# Whole-cell proteome of Saccharomyces cerevisiae after 3 h of tunicamycin [1-228 of 915]

Yeast growing in synthetic glucose medium were treated with 2 µg/ml tunicamycin for 3 hours and compared with untreated cultures. Tunicamycin blocks the first step of N-linked glycosylation in the endoplasmic reticulum. Glycoproteins therefore misfold, which activates the unfolded protein response.

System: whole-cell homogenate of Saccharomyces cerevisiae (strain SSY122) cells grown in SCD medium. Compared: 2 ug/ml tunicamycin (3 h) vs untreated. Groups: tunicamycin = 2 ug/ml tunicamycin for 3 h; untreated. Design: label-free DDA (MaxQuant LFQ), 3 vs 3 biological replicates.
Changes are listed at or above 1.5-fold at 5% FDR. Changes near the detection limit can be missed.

Of 3451 proteins compared, 533 were higher and 382 lower in “tunicamycin” than in “untreated”.

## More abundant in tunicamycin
gene	accession	name	fold	replicates_agreeing
ADR1	P07248	Regulatory protein ADR1	71x	3/3
ADH4	P10127	Alcohol dehydrogenase 4	45x	3/3
INO1	P11986	Inositol-3-phosphate synthase	36x	3/3
YPS1	P32329	Aspartic proteinase 3	33x	3/3
THI20	Q08224	Hydroxymethylpyrimidine/phosphomethylpyrimidine kinase THI20	32x	3/3
ECM38	Q05902	Glutathione hydrolase proenzyme	29x	3/3
PYK2	P52489	Pyruvate kinase 2	29x	3/3
ARO10	Q06408	Transaminated amino acid decarboxylase	23x	3/3
HSP26	P15992	Heat shock protein 26	22x	3/3
SSE2	P32590	Heat shock protein homolog SSE2	20x	3/3
EXG1	P23776	Glucan 1,3-beta-glucosidase I/II	19x	3/3
GDH2	P33327	NAD-specific glutamate dehydrogenase	14x	3/3
PMC1	P38929	Calcium-transporting ATPase 2	14x	3/3
ADD37	Q03233	Alpha1-proteinase inhibitor-degradation deficient protein 37	14x	3/3
JEM1	P40358	DnaJ-like chaperone JEM1	14x	3/3
STF2	P16965	ATPase-stabilizing factor 15 kDa protein	13x	3/3
AXL2	P38928	Axial budding pattern protein 2	12x	3/3
SIL1	Q08199	Nucleotide exchange factor SIL1	12x	3/3
HSP42	Q12329	Heat shock protein 42	11x	3/3
SCW10	Q04951	Probable family 17 glucosidase SCW10	11x	3/3
PTK2	P47116	Serine/threonine-protein kinase PTK2/STK2	10x	3/3
VID30	P53076	GID complex subunit 1	9.7x	3/3
PST1	Q12355	Cell wall mannoprotein PST1	9.5x	3/3
YDL124W	Q07551	NADPH-dependent alpha-keto amide reductase	9.5x	3/3
YHR097C	P38809	Uncharacterized protein YHR097C	9.4x	3/3
STE13	P33894	Dipeptidyl aminopeptidase A	9.3x	3/3
PRB1	P09232	Cerevisin	9.3x	3/3
SSA4	P22202	Heat shock protein SSA4	9.2x	3/3
FLC1	Q08967	Flavin carrier protein 1	9x	3/3
PEP12	P32854	Syntaxin PEP12	8.9x	3/3
TDH1	P00360	Glyceraldehyde-3-phosphate dehydrogenase 1	8.8x	3/3
COS6	P53344	Protein COS6	8.8x	3/3
YNR066C	P53752	Uncharacterized membrane glycoprotein YNR066C	8.3x	3/3
NCR1	Q12200	NPC intracellular sterol transporter 1-related protein 1	8.2x	3/3
ERO1	Q03103	Endoplasmic oxidoreductin-1	8.1x	3/3
CMK2	P22517	Calcium/calmodulin-dependent protein kinase II	8x	3/3
TFS1	P14306	Carboxypeptidase Y inhibitor	7.8x	3/3
NAS2	P40555	Probable 26S proteasome regulatory subunit p27	7.8x	3/3
YIL108W	P40483	Putative zinc metalloproteinase YIL108W	7.7x	3/3
UBC8	P28263	Ubiquitin-conjugating enzyme E2-24 kDa	7.6x	3/3
DOG2	P38773	2-deoxyglucose-6-phosphate phosphatase 2	7.6x	3/3
MPT5	P39016	Suppressor protein MPT5	7.4x	3/3
YGR122W	P53272	Uncharacterized protein YGR122W	7.3x	3/3
YMR087W	Q04299	Probable ADP-ribose 1''-phosphate phosphatase YML087W	7.2x	3/3
MCD4	P36051	GPI ethanolamine phosphate transferase 1	7.1x	3/3
YDR391C	Q04170	Uncharacterized protein YDR391C	7x	3/3
GDE1	Q02979	Glycerophosphocholine phosphodiesterase GDE1	6.8x	3/3
GAD1	Q04792	Glutamate decarboxylase	6.7x	3/3
YBR056W	P38081	Uncharacterized glycosyl hydrolase YBR056W	6.7x	3/3
GGA1	Q06336	ADP-ribosylation factor-binding protein GGA1	6.7x	3/3
GLK1	P17709	Glucokinase-1	6.3x	3/3
ECM4	P36156	Glutathione S-transferase omega-like 2	6.1x	3/3
URH1	Q04179	Uridine nucleosidase	6x	3/3
SWA2	Q06677	Auxilin-like clathrin uncoating factor SWA2	5.9x	3/3
YGR237C	P50089	Uncharacterized protein YGR237C	5.7x	3/3
THI6	P41835	Thiamine biosynthetic bifunctional enzyme	5.6x	3/3
DDR48	P18899	Stress protein DDR48	5.6x	3/3
PUN1	Q06991	Protein PUN1	5.5x	3/3

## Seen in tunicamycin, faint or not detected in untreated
gene	accession	description	replicates_detected
YDR132C	Q03900	Uncharacterized protein YDR132C	3/3
ULI1	P43604	Unfolded protein response-inducible protein 1	3/3
YET2	Q04210	Endoplasmic reticulum transmembrane protein 2	3/3
GSC2	P40989	1,3-beta-glucan synthase component GSC2	3/3
YML020W	Q03722	Uncharacterized protein YML020W	3/3
YPS3	Q12303	Aspartic proteinase yapsin-3	3/3
PLB1	P39105	Lysophospholipase 1	3/3
AMS1	P22855	Alpha-mannosidase	3/3
DIA1	P54005	Protein DIA1	3/3
PRY2	P36110	Protein PRY2	3/3
PLB3	Q08108	Lysophospholipase 3	3/3
FMP16	Q12497	Protein FMP16, mitochondrial	3/3
YOR289W	Q12012	Uncharacterized protein YOR289W	3/3
YMR196W	Q04336	Uncharacterized protein YMR196W	3/3
YMR090W	Q04304	UPF0659 protein YMR090W	3/3
MNN4	P36044	Mannosyltransferase regulator 4	3/3
SUR1	P33300	Mannosyl phosphorylinositol ceramide synthase SUR1	3/3
TRF5	P48561	Poly(A) RNA polymerase protein 1	3/3
AAD16	Q02895	Putative aryl-alcohol dehydrogenase AAD16	3/3
ATG8	P38182	Autophagy-related protein 8	3/3
CPR4	P25334	Peptidyl-prolyl cis-trans isomerase CPR4	3/3
GYP7	P48365	GTPase-activating protein GYP7	3/3
YJR015W	P47090	Uncharacterized endoplasmic reticulum membrane protein YJR015W	3/3
YOR385W	Q08909	Uncharacterized protein YOR385W	3/3
SCS3	P53012	Acyl-coenzyme A diphosphatase SCS3	3/3
GPM2	Q12008	Phosphoglycerate mutase 2	3/3
YPL150W	Q12152	Putative serine/threonine-protein kinase YPL150W	3/3
RNY1	Q02933	Ribonuclease T2-like	3/3
EMP46	Q12396	Protein EMP46	3/3
MMS4	P38257	Crossover junction endonuclease MMS4	3/3
YCL049C	P25577	Uncharacterized protein YCL049C	3/3
RCN1	P36054	Calcipressin-like protein	3/3
YSC84	P32793	Protein YSC84	3/3
HBT1	Q07653	Protein HBT1	3/3
HER1	Q12276	HMG2-induced ER-remodeling protein 1	3/3
RTS3	P53289	Protein phosphatase type 2A regulatory subunit RTS3	3/3
AGX1	P43567	Alanine--glyoxylate aminotransferase 1	3/3
MSB3	P48566	GTPase-activating protein GYP3	3/3
DER1	P38307	Degradation in the endoplasmic reticulum protein 1	3/3
TRR2	P38816	Thioredoxin reductase 2, mitochondrial	3/3
MRX9	Q07349	MIOREX complex component 9	3/3
MNT3	P40549	Alpha-1,3-mannosyltransferase MNT3	3/3
COS8	P38723	Protein COS8	3/3
IKS1	P47042	Probable serine/threonine-protein kinase IKS1	3/3
UBX3	Q12229	UBX domain-containing protein 3	3/3
PHO3	P24031	Constitutive acid phosphatase	3/3
UGA2	P38067	Succinate-semialdehyde dehydrogenase [NADP(+)]	3/3
YBR225W	P38321	Uncharacterized protein YBR225W	3/3
THI12	P42883	4-amino-5-hydroxymethyl-2-methylpyrimidine phosphate synthase THI12	3/3
WSC2	P53832	Cell wall integrity and stress response component 2	3/3
SLY41	P22215	Uncharacterized transporter SLY41	3/3
SAF1	P38352	SCF-associated factor 1	3/3
VPS70	P47161	Vacuolar protein sorting-associated protein 70	3/3
ATG15	P25641	Putative lipase ATG15	3/3
APQ12	P40532	Nuclear membrane organization protein APQ12	3/3
COS10	P52924	Protein COS10	3/3
YBR238C	P38330	RNA-binding protein RMD9-like, mitochondrial	3/3
MEP1	P40260	Ammonium transporter MEP1	3/3

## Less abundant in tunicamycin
symbol	accession	name	fold	replicates_agreeing
BUD20	Q08004	Bud site selection protein 20	19x	2/2
HXT7/HXT6	P39004	High-affinity hexose transporter HXT7	8.6x	3/3
CPA1	P07258	Carbamoyl phosphate synthase arginine-specific small chain	7.1x	3/3
RIO1	Q12196	Serine/threonine-protein kinase RIO1	6.3x	3/3
PSY2	P40164	Serine/threonine-protein phosphatase 4 regulatory subunit 3	5.5x	3/3
SDA1	P53313	Protein SDA1	5.1x	3/3
DIP5	P53388	Dicarboxylic amino acid permease	5x	3/3
MYO1	P08964	Myosin-1	4.5x	3/3
YBL028C	P38202	UPF0642 protein YBL028C	4.4x	2/2
FUI1	P38196	Uridine permease	4.1x	3/3
PHO90	P39535	Low-affinity phosphate transporter PHO90	4x	3/3
LYP1	P32487	Lysine-specific permease	3.9x	3/3
RNR1	P21524	Ribonucleoside-diphosphate reductase large chain 1	3.6x	3/3
GPM3	Q12326	Phosphoglycerate mutase 3	3.6x	3/3
ALB1	P47019	Ribosome biogenesis protein ALB1	3.5x	2/2
TRZ1	P36159	Ribonuclease Z	3.5x	3/3
NOP4	P37838	Nucleolar protein 4	3.4x	3/3
RRP36	Q12481	rRNA biogenesis protein RRP36	3.4x	3/3
SLX9	P53251	Ribosome biogenesis protein SLX9	3.4x	3/3
SAP185	P40856	SIT4-associating protein SAP185	3.3x	3/3
HXT4	P32467	Low-affinity glucose transporter HXT4	3.2x	2/2
PNO1	Q99216	Pre-rRNA-processing protein PNO1	3.2x	3/3
CTR1	P49573	Copper transport protein CTR1	3.2x	2/2
DRE2	P36152	Fe-S cluster assembly protein DRE2	3.2x	3/3
MSH6	Q03834	DNA mismatch repair protein MSH6	3.1x	3/3
TSC10	P38342	3-ketodihydrosphingosine reductase TSC10	3.1x	3/3
BRR1	Q99177	Pre-mRNA-splicing factor BRR1	2.9x	3/3
BUD27	P43573	Bud site selection protein 27	2.9x	2/2
UBP10	P53874	Ubiquitin carboxyl-terminal hydrolase 10	2.9x	3/3
NSA2	P40078	Ribosome biogenesis protein NSA2	2.9x	3/3
NOG2	P53742	Nucleolar GTP-binding protein 2	2.8x	3/3
RPF1	P38805	Ribosome production factor 1	2.7x	3/3
REI1	P38344	Cytoplasmic 60S subunit biogenesis factor REI1	2.7x	3/3
MCM7	P38132	DNA replication licensing factor MCM7	2.7x	3/3
PXR1	P53335	Protein PXR1	2.7x	3/3
BUD21	Q08492	U3 small nucleolar RNA-associated protein 16	2.6x	2/2
DHR2	P36009	Probable ATP-dependent RNA helicase DHR2	2.6x	3/3
TMA16	Q08687	Translation machinery-associated protein 16	2.6x	3/3
REX4	Q08237	RNA exonuclease 4	2.6x	3/3
ATO3	Q12359	Ammonia transport outward protein 3	2.6x	3/3
RPL24A	P04449	Large ribosomal subunit protein eL24A	2.6x	3/3
FAA3	P39002	Long-chain-fatty-acid--CoA ligase 3	2.5x	3/3
NRP1	P32770	Putative RNA-binding protein involved in heterochromatin assembly	2.5x	2/2
HXT3	P32466	Low-affinity glucose transporter HXT3	2.5x	3/3
RLP7	P40693	Ribosome biogenesis protein RLP7	2.5x	3/3
DUS1	P53759	tRNA-dihydrouridine(16/17) synthase [NAD(P)(+)]	2.5x	2/2
BIO2	P32451	Biotin synthase, mitochondrial	2.5x	3/3
SHQ1	P40486	Protein SHQ1	2.4x	3/3
MEP2	P41948	Ammonium transporter MEP2	2.4x	2/2
HEM1	P09950	5-aminolevulinate synthase, mitochondrial	2.4x	3/3
MRD1	Q06106	Multiple RNA-binding domain-containing protein 1	2.4x	3/3
SGD1	Q06132	Suppressor of glycerol defect protein 1	2.4x	3/3
AAH1	P53909	Adenine deaminase	2.3x	3/3
RAS1	P01119	Ras-like protein 1	2.3x	3/3
SRP40	P32583	Suppressor protein SRP40	2.3x	3/3
FCF1	Q05498	rRNA-processing protein FCF1	2.3x	2/2
VTS1	Q08831	RNA-binding protein VTS1	2.3x	2/2
NBA1	Q08229	Protein NBA1	2.3x	3/3

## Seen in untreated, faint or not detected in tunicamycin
gene	accession	protein	replicates_detected
LRG1	P35688	Rho-GTPase-activating protein LRG1	3/3
CBS2	P14905	Cytochrome B translational activator CBS2	3/3
RIF1	P29539	Telomere length regulator protein RIF1	3/3
RPO41	P13433	DNA-directed RNA polymerase, mitochondrial	3/3
TY1B-OL	Q12273	Transposon Ty1-OL Gag-Pol polyprotein	3/3
CHL1	P22516	ATP-dependent DNA helicase CHL1	3/3
CSF1	Q12150	Protein CSF1	3/3
RGD3	P38870	Rho-GTPase-activating protein RGD3	3/3
ENA1	P13587	Sodium/potassium exporting P-type ATPase 1	3/3
RKM2	Q03942	Ribosomal lysine N-methyltransferase 2	3/3
TTI1	P36097	TEL2-interacting protein 1	3/3
NKP1	Q12493	Inner kinetochore subunit NKP1	3/3
STE2	D6VTK4	Pheromone alpha factor receptor	3/3
MET4	P32389	Transcriptional activator of sulfur metabolism MET4	3/3
YMR155W	Q03795	Uncharacterized membrane protein YMR155W	3/3
FCY2	P17064	Purine-cytosine permease FCY2	3/3
TOD6	P34219	Transcriptional regulatory protein TOD6	3/3
YHR131C	P38835	PH domain-containing protein YHR131C	3/3
TPO1	Q07824	Polyamine transporter 1	3/3
FAF1	P40546	Protein FAF1	3/3
ULS1	Q08562	ATP-dependent helicase ULS1	3/3
YJL016W	P47072	Uncharacterized protein YJL016W	3/3
VHT1	P53241	Vitamin H transporter	3/3
RAM1	P22007	Protein farnesyltransferase subunit beta	3/3
ZRT1	P32804	Zinc-regulated transporter 1	3/3
TY1B-PL/TY1B-LR2	Q12414	Transposon Ty1-PL Gag-Pol polyprotein	3/3
DIE2	P50076	Dol-P-Glc:Glc(2)Man(9)GlcNAc(2)-PP-Dol alpha-1,2-glucosyltransferase	3/3
TY1B-JR2	P47100	Transposon Ty1-JR2 Gag-Pol polyprotein	3/3
IZH1	Q03419	ADIPOR-like receptor IZH1	3/3
SPE1	P08432	Ornithine decarboxylase	3/3
YRF1-6/YRF1-7/YRF1-3/…	P53819	Y' element ATP-dependent helicase protein 1 copy 6	3/3
SKG6	P32900	Protein SKG6	3/3
FET4	P40988	Low-affinity Fe(2+) transport protein	3/3
PRP11	Q07350	Pre-mRNA-splicing factor PRP11	3/3
HIP1	P06775	Histidine permease	3/3
SMX2	P40204	Small nuclear ribonucleoprotein G	3/3
YDR222W	Q04925	SVF1-like protein YDR222W	3/3
PTR2	P32901	Peptide transporter PTR2	3/3
DMA1	P38823	E3 ubiquitin-protein ligase DMA1	3/3
NOP19	P53317	Nucleolar protein 19	3/3
AVO1	Q08236	Target of rapamycin complex 2 subunit AVO1	3/3
SAD1	P43589	Pre-mRNA-splicing factor SAD1	3/3
EDC1	P53080	Enhancer of mRNA-decapping protein 1	3/3
SRO77	P38163	Lethal(2) giant larvae protein homolog SRO77	3/3
BCD1	P38772	Box C/D snoRNA protein 1	3/3
BMT5	P40493	25S rRNA (uridine(2634)-N(3))-methyltransferase	3/3
YBL081W	P38180	Uncharacterized protein YBL081W	3/3
DUG3	P53871	Probable glutamine amidotransferase DUG3	3/3
EKI1	Q03764	Ethanolamine kinase	3/3
MEF2	P39677	Ribosome-releasing factor 2, mitochondrial	3/3
YML119W	Q03208	Uncharacterized protein YML119W	3/3
BRL1	P38770	Nucleus export protein BRL1	3/3
MTG2	P38860	GTPase MTG2, mitochondrial	3/3
STE6	P12866	Alpha-factor-transporting ATPase	3/3

Proteins of ER folding and the unfolded protein response are raised, among them JEM1, the nucleotide exchange factor SIL1 and ULI1, together with the small heat shock proteins HSP26 and HSP42. Ribosome biogenesis factors (RIO1, SDA1, NOP4, UTP4, UTP10) and several nutrient transporters (HXT7, DIP5, LYP1, FUI1) are lower, consistent with slowed growth. Because tunicamycin prevents glycosylation, some secretory glycoproteins may also differ in how they are extracted or detected.